Library-matched metabolites in a cultured environmental isolate of Mortierella alpina

Mortierella alpina is a soil fungus of the Mucoromycota, used industrially as a source of arachidonic acid. An environmental isolate was grown in culture and profiled by reversed-phase liquid chromatography and high-resolution tandem mass spectrometry. Compounds were named by matching fragment spectra against reference libraries.

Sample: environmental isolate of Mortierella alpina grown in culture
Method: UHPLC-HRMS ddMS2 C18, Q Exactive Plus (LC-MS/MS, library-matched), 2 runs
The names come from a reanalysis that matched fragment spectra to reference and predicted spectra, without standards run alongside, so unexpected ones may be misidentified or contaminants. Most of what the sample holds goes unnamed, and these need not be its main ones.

name	runs seen in
N-Acetyltryptophan	2/2
N-alpha-Acetyllysine	2/2
Desferricoprogen B	1/2

The matches include desferricoprogen B, the iron-free form of a coprogen-type hydroxamate siderophore that fungi use to scavenge iron, together with acetylated amino acids. The fatty acids this species is known for are not among the matches, which does not show that they are absent.